Proteome of cultured Tasmanian devil fibroblasts (1 to 321 of 7405)

These are non-cancerous Tasmanian devil fibroblasts grown in culture. They serve as a healthy reference for the two facial tumour cell types. Whole-cell lysate was analysed.

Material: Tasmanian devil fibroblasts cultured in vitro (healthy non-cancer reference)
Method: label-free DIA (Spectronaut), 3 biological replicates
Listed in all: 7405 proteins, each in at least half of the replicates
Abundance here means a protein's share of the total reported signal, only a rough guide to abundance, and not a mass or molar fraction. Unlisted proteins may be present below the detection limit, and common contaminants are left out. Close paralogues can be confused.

| Rank | Gene name | Protein name | Share (%) |
| --- | --- | --- | --- |
| 1 | ACTA2 | Actin alpha 2, smooth muscle | 6.5 |
| 2 | ACTB | Actin beta | 4.1 |
| 3 | LOC111719354 | Histone H4 | 3.1 |
| 4 | VIM | Vimentin | 2 |
| 5 | LOC116423422 | Histone H2A/H2B/H3 domain-containing protein | 1.9 |
| 6 | A0A7N4PZ48 | Histone H2B | 1.9 |
| 7 | ACTN1 | Actinin alpha 1 | 1.5 |
| 8 | LOC100928381 | Histone H2A | 1.3 |
| 9 | EEF1A1 | Elongation factor 1-alpha | 1.3 |
| 10 | ANXA2 | Annexin | 1.2 |
| 11 | TUBB2B | Tubulin beta chain | 0.83 |
| 12 | GAPDH | Glyceraldehyde-3-phosphate dehydrogenase | 0.83 |
| 13 | LOC100926570 | H15 domain-containing protein | 0.83 |
| 14 | TUBA1A | Tubulin alpha chain | 0.7 |
| 15 | TPM4 | Tropomyosin 4 | 0.69 |
| 16 | LOC100920562 | Tubulin alpha chain | 0.68 |
| 17 | HSP90AB1 | Heat shock protein 90 alpha family class B member 1 | 0.67 |
| 18 | HSPA8 | Heat shock protein family A (Hsp70) member 8 | 0.64 |
| 19 | S100A4 | Protein S100 | 0.64 |
| 20 | PKM | Pyruvate kinase | 0.63 |
| 21 | UBA52 | Ubiquitin-ribosomal protein eL40 fusion protein | 0.61 |
| 22 | MYH9 | Myosin heavy chain 9 | 0.61 |
| 23 | PPIA | Peptidyl-prolyl cis-trans isomerase | 0.61 |
| 24 | PRDX6 | Peroxiredoxin-6 | 0.59 |
| 25 | CFL1 | Cofilin 1 | 0.57 |
| 26 | HSP90B1 | Heat shock protein 90 beta family member 1 | 0.51 |
| 27 | TUBB | Tubulin beta class I | 0.49 |
| 28 | EIF4A2 | ATP-dependent RNA helicase | 0.46 |
| 29 | LOC100924827 | phosphopyruvate hydratase | 0.46 |
| 30 | MYL6 | EF-hand domain-containing protein | 0.45 |
| 31 | PGK1 | Phosphoglycerate kinase | 0.45 |
| 32 | PDIA3 | Protein disulfide-isomerase | 0.44 |
| 33 | PPIB | Peptidyl-prolyl cis-trans isomerase | 0.43 |
| 34 | YWHAZ | Tyrosine 3-monooxygenase/tryptophan 5-monooxygenase activation protein zeta | 0.43 |
| 35 | LDHA | L-lactate dehydrogenase | 0.37 |
| 36 | HNRNPA2B1 | Heterogeneous nuclear ribonucleoproteins A2/B1 | 0.36 |
| 37 | PRDX1 | Thioredoxin domain-containing protein | 0.34 |
| 38 | ALDOA | Fructose-bisphosphate aldolase | 0.34 |
| 39 | SERPINH1 | Serpin H1 | 0.34 |
| 40 | LOC100931606 | Small ribosomal subunit protein uS13 | 0.34 |
| 41 | AHNAK | AHNAK nucleoprotein | 0.33 |
| 42 | MYL12A | Myosin light chain 12A | 0.31 |
| 43 | CALR | Calreticulin | 0.3 |
| 44 | LOC100913627 | Annexin | 0.3 |
| 45 | RDX | Radixin | 0.29 |
| 46 | LOC100928641 | H15 domain-containing protein | 0.29 |
| 47 | TAGLN2 | Transgelin | 0.28 |
| 48 | HSPA5 | 78 kDa glucose-regulated protein | 0.28 |
| 49 | DSTN | Destrin, actin depolymerizing factor | 0.27 |
| 50 | ACTBL2 | Actin beta like 2 | 0.27 |
| 51 | TUBA1C | Tubulin alpha chain | 0.27 |
| 52 | ATP5F1B | ATP synthase subunit beta | 0.27 |
| 53 | FLNA | Calponin-homology (CH) domain-containing protein | 0.27 |
| 54 | PDIA6 | Protein disulfide-isomerase A6 | 0.24 |
| 55 | FAU | Ubiquitin-like domain-containing protein | 0.24 |
| 56 | RPS9 | Small ribosomal subunit protein uS4 | 0.24 |
| 57 | PGAM1 | Phosphoglycerate mutase | 0.23 |
| 58 | RPL27A | Large ribosomal subunit protein uL15 | 0.23 |
| 59 | LOC105750365 | Nucleoside diphosphate kinase | 0.23 |
| 60 | LOC100923802 | Galectin | 0.23 |
| 61 | LOC100928003 | Thioredoxin domain-containing protein | 0.22 |
| 62 | TPI1 | Triosephosphate isomerase | 0.22 |
| 63 | MSN | FERM domain-containing protein | 0.22 |
| 64 | EEF2 | Eukaryotic translation elongation factor 2 | 0.22 |
| 65 | HNRNPA1 | Heterogeneous nuclear ribonucleoprotein A1 | 0.21 |
| 66 | ANXA1 | Annexin | 0.21 |
| 67 | RACK1 | Small ribosomal subunit protein RACK1 | 0.21 |
| 68 | P4HB | Protein disulfide-isomerase | 0.2 |
| 69 | HSPE1 | 10 kDa heat shock protein, mitochondrial | 0.2 |
| 70 | DPYSL5 | Dihydropyrimidinase like 5 | 0.2 |
| 71 | LOC100914101 | 40S ribosomal protein S25 | 0.2 |
| 72 | TAGLN | Transgelin | 0.2 |
| 73 | MYH7 | Myosin heavy chain 7 | 0.19 |
| 74 | DES | Desmin | 0.19 |
| 75 | MIF | Macrophage migration inhibitory factor | 0.19 |
| 76 | MDH2 | Malate dehydrogenase | 0.19 |
| 77 | ANXA5 | Annexin | 0.18 |
| 78 | RPL4 | Large ribosomal subunit protein uL4 | 0.18 |
| 79 | SLC25A6 | ADP/ATP translocase | 0.17 |
| 80 | RPS3 | Small ribosomal subunit protein uS3 | 0.17 |
| 81 | TPM1 | Tropomyosin 1 | 0.17 |
| 82 | TPM2 | Tropomyosin 2 | 0.16 |
| 83 | ANXA6 | Annexin | 0.16 |
| 84 | CNN2 | Calponin | 0.16 |
| 85 | LMNA | Lamin A/C | 0.15 |
| 86 | RPLP2 | Large ribosomal subunit protein P2 | 0.15 |
| 87 | TUBB4B | Tubulin beta chain | 0.15 |
| 88 | G3W270 | ATP synthase subunit alpha | 0.15 |
| 89 | RPL14 | Large ribosomal subunit protein eL14 | 0.15 |
| 90 | GPI | Glucose-6-phosphate isomerase | 0.15 |
| 91 | LOC100916523 | GTP-binding nuclear protein Ran | 0.15 |
| 92 | TUBB3 | Tubulin beta chain | 0.15 |
| 93 | A0A7N4NLZ8 | 60S ribosomal protein L18a | 0.15 |
| 94 | SOD1 | Superoxide dismutase | 0.14 |
| 95 | RPS28 | Small ribosomal subunit protein eS28 | 0.14 |
| 96 | HNRNPK | Heterogeneous nuclear ribonucleoprotein K | 0.14 |
| 97 | H2AZ1 | Histone H2A | 0.14 |
| 98 | RPS8 | 40S ribosomal protein S8 | 0.14 |
| 99 | NES | IF rod domain-containing protein | 0.14 |
| 100 | RPSA | Small ribosomal subunit protein uS2 | 0.14 |
| 101 | RPL13 | 60S ribosomal protein L13 | 0.13 |
| 102 | ARF4 | ADP-ribosylation factor | 0.13 |
| 103 | RPS15A | Small ribosomal subunit protein uS8 | 0.13 |
| 104 | FLNB | Filamin B | 0.13 |
| 105 | YWHAE | 14-3-3 domain-containing protein | 0.13 |
| 106 | RPS12 | 40S ribosomal protein S12 | 0.13 |
| 107 | ANP32A | Acidic leucine-rich nuclear phosphoprotein 32 family member | 0.13 |
| 108 | S100A11 | Protein S100 | 0.12 |
| 109 | ATP5F1A | ATP synthase subunit alpha | 0.12 |
| 110 | RPL12 | Large ribosomal subunit protein uL11 | 0.12 |
| 111 | COPA | Coatomer subunit alpha | 0.12 |
| 112 | VCL | Vinculin | 0.12 |
| 113 | RPL26 | Ribosomal protein L26 | 0.12 |
| 114 | NCL | RRM domain-containing protein | 0.12 |
| 115 | EIF5A | Eukaryotic translation initiation factor 5A | 0.12 |
| 116 | EEF1D | Eukaryotic translation elongation factor 1 delta | 0.12 |
| 117 | RPS20 | Small ribosomal subunit protein uS10 | 0.12 |
| 118 | RPS13 | Small ribosomal subunit protein uS15 | 0.11 |
| 119 | HNRNPU | Heterogeneous nuclear ribonucleoprotein U | 0.11 |
| 120 | RPS16 | Ribosomal protein S16 | 0.11 |
| 121 | CLTC | Clathrin heavy chain | 0.11 |
| 122 | LOC100926602 | Ribosomal protein lateral stalk subunit P1 | 0.11 |
| 123 | RPL7A | 60S ribosomal protein L7a | 0.11 |
| 124 | LOC100919292 | RRM domain-containing protein | 0.11 |
| 125 | RPS3A | Small ribosomal subunit protein eS1 | 0.11 |
| 126 | CSRP1 | Cysteine and glycine rich protein 1 | 0.11 |
| 127 | PABPC1 | Polyadenylate-binding protein | 0.11 |
| 128 | SYNCRIP | Synaptotagmin binding cytoplasmic RNA interacting protein | 0.11 |
| 129 | EEF1G | Elongation factor 1-gamma | 0.11 |
| 130 | ACTN4 | Actinin alpha 4 | 0.11 |
| 131 | PRKCSH | Glucosidase 2 subunit beta | 0.11 |
| 132 | GAPDHS | Glyceraldehyde 3-phosphate dehydrogenase NAD(P) binding domain-containing protein | 0.1 |
| 133 | RPS10 | Ribosomal protein S10 | 0.1 |
| 134 | RPS2 | Small ribosomal subunit protein uS5 | 0.1 |
| 135 | ADAR | Adenosine deaminase RNA specific | 0.1 |
| 136 | LOC100930325 | Large ribosomal subunit protein eL6 | 0.1 |
| 137 | UBA1 | E1 ubiquitin-activating enzyme | 0.1 |
| 138 | RPS7 | 40S ribosomal protein S7 | 0.1 |
| 139 | TLN1 | Talin 1 | 0.1 |
| 140 | RPL24 | Ribosomal protein L24 | 0.1 |
| 141 | HSPD1 | 60 kDa heat shock protein, mitochondrial | 0.1 |
| 142 | PLEC | Plectin | 0.1 |
| 143 | EIF4A1 | ATP-dependent RNA helicase | 0.1 |
| 144 | CCT8 | T-complex protein 1 subunit theta | 0.1 |
| 145 | VDAC1 | Voltage dependent anion channel 1 | 0.1 |
| 146 | ATP1A1 | Sodium/potassium-transporting ATPase subunit alpha | 0.1 |
| 147 | PLCH2 | Phosphoinositide phospholipase C | 0.1 |
| 148 | LOC100918000 | Large ribosomal subunit protein uL22 | 0.1 |
| 149 | HNRNPAB | Heterogeneous nuclear ribonucleoprotein A/B | 0.099 |
| 150 | RPL36 | 60S ribosomal protein L36 | 0.096 |
| 151 | RAB8A | RAB8A, member RAS oncogene family | 0.096 |
| 152 | RPLP0 | 60S acidic ribosomal protein P0 | 0.096 |
| 153 | PPIF | Peptidyl-prolyl cis-trans isomerase | 0.095 |
| 154 | LMNB2 | Lamin B2 | 0.095 |
| 155 | CIRBP | Cold-inducible RNA-binding protein | 0.095 |
| 156 | SLC25A3 | Solute carrier family 25 member 3 | 0.094 |
| 157 | RPL31 | Large ribosomal subunit protein eL31 | 0.093 |
| 158 | RPS19 | Ribosomal protein S19 | 0.093 |
| 159 | FN1 | Fibronectin | 0.093 |
| 160 | DDOST | Dolichyl-diphosphooligosaccharide--protein glycosyltransferase 48 kDa subunit | 0.093 |
| 161 | RPL8 | Large ribosomal subunit protein uL2 | 0.093 |
| 162 | TALDO1 | Transaldolase | 0.093 |
| 163 | RPL10A | Ribosomal protein | 0.093 |
| 164 | RPL18 | Large ribosomal subunit protein uL15/eL18 domain-containing protein | 0.092 |
| 165 | TKT | Transketolase signature 1 domain-containing protein | 0.092 |
| 166 | RPL23 | Large ribosomal subunit protein uL14 | 0.092 |
| 167 | HSP90AA1 | Heat shock protein 90 alpha family class A member 1 | 0.089 |
| 168 | IGF2R | Insulin like growth factor 2 receptor | 0.089 |
| 169 | RPL35 | Large ribosomal subunit protein uL29 | 0.089 |
| 170 | RPS5 | Small ribosomal subunit protein uS7 domain-containing protein | 0.088 |
| 171 | CANX | Calnexin | 0.087 |
| 172 | VCP | Transitional endoplasmic reticulum ATPase | 0.086 |
| 173 | RPL13A | Large ribosomal subunit protein uL13 | 0.085 |
| 174 | RPL7 | Ribosomal protein L7 | 0.084 |
| 175 | CCT3 | T-complex protein 1 subunit gamma | 0.083 |
| 176 | HSPB1 | Heat shock protein beta-1 | 0.083 |
| 177 | TXNDC5 | protein disulfide-isomerase | 0.082 |
| 178 | ALDOC | Fructose-bisphosphate aldolase | 0.082 |
| 179 | CAPG | Capping actin protein, gelsolin like | 0.082 |
| 180 | GSN | Gelsolin | 0.082 |
| 181 | GANAB | Glucosidase II alpha subunit | 0.081 |
| 182 | RHOA | Ras homolog family member A | 0.08 |
| 183 | CKAP4 | Cytoskeleton associated protein 4 | 0.08 |
| 184 | PCBP2 | K Homology domain-containing protein | 0.08 |
| 185 | RPN1 | Dolichyl-diphosphooligosaccharide--protein glycosyltransferase subunit 1 | 0.079 |
| 186 | EPRS1 | Glutamyl-tRNA synthetase | 0.079 |
| 187 | PRDX5 | Peroxiredoxin-5 | 0.079 |
| 188 | SBF1 | SET binding factor 1 | 0.078 |
| 189 | FUS | FUS RNA binding protein | 0.078 |
| 190 | PLS3 | Plastin 3 | 0.078 |
| 191 | LOC100928280 | 40S ribosomal protein S4 | 0.077 |
| 192 | TUBB2A | Tubulin beta chain | 0.077 |
| 193 | DPYSL3 | Amidohydrolase-related domain-containing protein | 0.076 |
| 194 | AKR1A1 | Aldo-keto reductase family 1 member A1 | 0.076 |
| 195 | PHB1 | Prohibitin | 0.076 |
| 196 | RPL38 | Large ribosomal subunit protein eL38 | 0.076 |
| 197 | LAP3 | Cytosol aminopeptidase | 0.076 |
| 198 | CTTN | Cortactin | 0.075 |
| 199 | HMGB1 | HMG box domain-containing protein | 0.075 |
| 200 | RAB11A | RAB11A, member RAS oncogene family | 0.074 |
| 201 | ITGB1 | Integrin beta | 0.073 |
| 202 | CALD1 | Caldesmon 1 | 0.073 |
| 203 | PDIA4 | Protein disulfide-isomerase A4 | 0.072 |
| 204 | RPL9 | Large ribosomal subunit protein uL6 | 0.072 |
| 205 | COTL1 | Coactosin like F-actin binding protein 1 | 0.071 |
| 206 | TCP1 | T-complex protein 1 subunit alpha | 0.071 |
| 207 | RAP1B | small monomeric GTPase | 0.071 |
| 208 | GSTO1 | Glutathione S-transferase omega | 0.071 |
| 209 | DPYSL2 | Amidohydrolase-related domain-containing protein | 0.07 |
| 210 | GMPR | GMP reductase | 0.069 |
| 211 | UBE2N | Ubiquitin conjugating enzyme E2 N | 0.069 |
| 212 | SSR1 | Translocon-associated protein subunit alpha | 0.069 |
| 213 | CCT4 | T-complex protein 1 subunit delta | 0.069 |
| 214 | DDX39B | RNA helicase | 0.069 |
| 215 | STIP1 | Stress induced phosphoprotein 1 | 0.067 |
| 216 | CORO1C | Coronin | 0.067 |
| 217 | PHB2 | Prohibitin | 0.067 |
| 218 | EEF1B2 | Elongation factor 1-beta | 0.067 |
| 219 | RPS14 | Ribosomal protein S14 | 0.067 |
| 220 | HSPA9 | Stress-70 protein, mitochondrial | 0.067 |
| 221 | CALM3 | EF-hand domain-containing protein | 0.066 |
| 222 | MDH1 | Malate dehydrogenase | 0.066 |
| 223 | ARPC4 | Actin-related protein 2/3 complex subunit 4 | 0.065 |
| 224 | RPL15 | Ribosomal protein L15 | 0.065 |
| 225 | TPM3 | Tropomyosin 3 | 0.064 |
| 226 | HYOU1 | Hypoxia up-regulated 1 | 0.063 |
| 227 | RAC1 | Rac family small GTPase 1 | 0.063 |
| 228 | TYMP | Thymidine phosphorylase | 0.063 |
| 229 | CALU | Calumenin | 0.063 |
| 230 | AKR1B1 | Aldo-keto reductase family 1 member B | 0.062 |
| 231 | PPA1 | inorganic diphosphatase | 0.062 |
| 232 | RAB11B | RAB11B, member RAS oncogene family | 0.061 |
| 233 | CRIP1 | LIM zinc-binding domain-containing protein | 0.061 |
| 234 | VDAC2 | Uncharacterized protein | 0.06 |
| 235 | RPN2 | Dolichyl-diphosphooligosaccharide--protein glycosyltransferase subunit 2 | 0.06 |
| 236 | YWHAQ | 14-3-3 protein theta | 0.06 |
| 237 | CAP1 | Adenylyl cyclase-associated protein | 0.059 |
| 238 | GOT2 | Aspartate aminotransferase | 0.059 |
| 239 | DDX3X | RNA helicase | 0.059 |
| 240 | ARPC5 | Actin-related protein 2/3 complex subunit 5 | 0.059 |
| 241 | SET | SET nuclear proto-oncogene | 0.059 |
| 242 | LOC100932434 | Large ribosomal subunit protein eL30 | 0.059 |
| 243 | LRRC59 | Leucine rich repeat containing 59 | 0.059 |
| 244 | UFC1 | Ubiquitin-fold modifier-conjugating enzyme 1 | 0.058 |
| 245 | LOC100915652 | Small ribosomal subunit protein uS12 | 0.058 |
| 246 | NPM1 | Nucleophosmin | 0.058 |
| 247 | FSCN1 | Fascin | 0.056 |
| 248 | ATP2A2 | Calcium-transporting ATPase | 0.056 |
| 249 | MYL9 | Myosin light chain 9 | 0.056 |
| 250 | LOC116420404 | Ribosomal protein L10e/L16 domain-containing protein | 0.056 |
| 251 | HNRNPDL | RRM domain-containing protein | 0.056 |
| 252 | GNAI1 | G protein subunit alpha i1 | 0.055 |
| 253 | PEBP1 | Phosphatidylethanolamine binding protein 1 | 0.055 |
| 254 | RPL11 | Large ribosomal subunit protein uL5 | 0.055 |
| 255 | EIF4A3 | RNA helicase | 0.055 |
| 256 | DARS1 | Aspartate--tRNA ligase, cytoplasmic | 0.055 |
| 257 | PFKP | ATP-dependent 6-phosphofructokinase | 0.055 |
| 258 | FGGY | FGGY carbohydrate kinase domain containing | 0.054 |
| 259 | MAPK1 | mitogen-activated protein kinase | 0.054 |
| 260 | PDLIM7 | PDZ and LIM domain 7 | 0.054 |
| 261 | HSPA4 | Heat shock 70 kDa protein 4 | 0.054 |
| 262 | RPL19 | Ribosomal protein L19 | 0.054 |
| 263 | CHD6 | DNA helicase | 0.054 |
| 264 | HEXB | Beta-hexosaminidase | 0.054 |
| 265 | EFTUD2 | 116 kDa U5 small nuclear ribonucleoprotein component | 0.053 |
| 266 | LOC100934901 | RRM domain-containing protein | 0.053 |
| 267 | ARHGDIA | Rho GDP dissociation inhibitor alpha | 0.053 |
| 268 | P4HA1 | procollagen-proline 4-dioxygenase | 0.053 |
| 269 | SFXN1 | Sidoreflexin | 0.053 |
| 270 | FKBP1A | peptidylprolyl isomerase | 0.053 |
| 271 | RPL3 | Ribosomal protein L3 | 0.052 |
| 272 | CKAP5 | Cytoskeleton associated protein 5 | 0.052 |
| 273 | ARF1 | ADP-ribosylation factor | 0.052 |
| 274 | DBI | ACB domain-containing protein | 0.051 |
| 275 | SEC61B | Protein transport protein Sec61 subunit beta | 0.051 |
| 276 | HNRNPA3 | Heterogeneous nuclear ribonucleoprotein A3 | 0.051 |
| 277 | RPL5 | Ribosomal protein L5 | 0.051 |
| 278 | GNB2 | G protein subunit beta 2 | 0.05 |
| 279 | CTNNA1 | Catenin alpha 1 | 0.05 |
| 280 | RPS24 | 40S ribosomal protein S24 | 0.05 |
| 281 | RRBP1 | Ribosome receptor lysine/proline rich domain-containing protein | 0.05 |
| 282 | CYB5R3 | cytochrome-b5 reductase | 0.05 |
| 283 | NONO | Non-POU domain containing octamer binding | 0.05 |
| 284 | MYOF | Myoferlin | 0.05 |
| 285 | LOC100931075 | IF rod domain-containing protein | 0.05 |
| 286 | RNH1 | Ribonuclease inhibitor | 0.05 |
| 287 | SEPTIN7 | Septin | 0.05 |
| 288 | REEP5 | Receptor expression-enhancing protein | 0.05 |
| 289 | LOC100934627 | H15 domain-containing protein | 0.049 |
| 290 | SEPTIN11 | Septin | 0.049 |
| 291 | SFPQ | RRM domain-containing protein | 0.049 |
| 292 | SNRPD3 | Small nuclear ribonucleoprotein Sm D3 | 0.049 |
| 293 | RAB1A | RAB1A, member RAS oncogene family | 0.048 |
| 294 | PPP1CA | Serine/threonine-protein phosphatase | 0.048 |
| 295 | TMPO | Thymopoietin | 0.048 |
| 296 | PTGES3 | Prostaglandin E synthase 3 | 0.048 |
| 297 | MESD | LRP chaperone MESD | 0.048 |
| 298 | LOC100932646 | 60S ribosomal protein L34 | 0.048 |
| 299 | GLO1 | Lactoylglutathione lyase | 0.048 |
| 300 | LOC100916735 | Chaperonin containing TCP1 subunit 6B | 0.048 |
| 301 | P4HA2 | procollagen-proline 4-dioxygenase | 0.047 |
| 302 | SND1 | Staphylococcal nuclease domain-containing protein | 0.047 |
| 303 | RCN3 | Reticulocalbin 3 | 0.047 |
| 304 | EIF2S1 | Eukaryotic translation initiation factor 2 subunit 1 | 0.047 |
| 305 | SH3BGRL | SH3 domain binding glutamate rich protein like | 0.047 |
| 306 | TMED7 | GOLD domain-containing protein | 0.047 |
| 307 | FLNC | Filamin C | 0.047 |
| 308 | PTMS | Parathymosin | 0.047 |
| 309 | NDUFS1 | NADH-ubiquinone oxidoreductase 75 kDa subunit, mitochondrial | 0.046 |
| 310 | IQGAP1 | IQ motif containing GTPase activating protein 1 | 0.046 |
| 311 | SRSF3 | Serine and arginine rich splicing factor 3 | 0.046 |
| 312 | KHSRP | KH-type splicing regulatory protein | 0.046 |
| 313 | BSG | Basigin (Ok blood group) | 0.045 |
| 314 | RPL23A | Large ribosomal subunit protein uL23 N-terminal domain-containing protein | 0.045 |
| 315 | CAPZA1 | F-actin-capping protein subunit alpha | 0.045 |
| 316 | CAPZB | F-actin-capping protein subunit beta | 0.045 |
| 317 | RPL18A | 60S ribosomal protein L18a | 0.045 |
| 318 | COPZ1 | Coatomer subunit zeta | 0.044 |
| 319 | S100A10 | Protein S100-A10 | 0.044 |
| 320 | LMAN2 | L-type lectin-like domain-containing protein | 0.044 |
| 321 | HDLBP | High density lipoprotein binding protein | 0.044 |

Smooth muscle actin heads the list, together with alpha-actinin 1, tropomyosin 4, S100A4 and the collagen chaperone SERPINH1 (HSP47). This contractile, collagen-producing profile is typical of fibroblasts that take on myofibroblast features in culture.